== popl-1 Ribonucleases P/MRP protein subunit popl-1 in Caenorhabditis elegans ==

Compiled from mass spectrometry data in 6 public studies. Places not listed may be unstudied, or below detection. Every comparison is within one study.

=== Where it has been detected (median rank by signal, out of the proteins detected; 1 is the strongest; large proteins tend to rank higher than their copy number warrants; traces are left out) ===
- young adult	#3100 of 5200 (2 studies, 2600 to 3600)
- whole body	#3300 of 5300 (2 studies, 2900 to 3700)
- whole animal	#3600 of 6000 (1 study)
- L4 larva	#3700 of 6000 (1 study)

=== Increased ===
- ncl-1 RNAi vs control RNAi at adult day 6, in whole adult Caenorhabditis elegans worms fed E. coli HT115: 1.6-fold (n=5)
- ncl-1 RNAi vs control RNAi at adult day 12, in whole adult Caenorhabditis elegans worms fed E. coli HT115: 5.4-fold (n=5)

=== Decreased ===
- adult day 12 vs adult day 2, both control RNAi, in whole adult Caenorhabditis elegans worms fed E. coli HT115: 3.7-fold (n=5)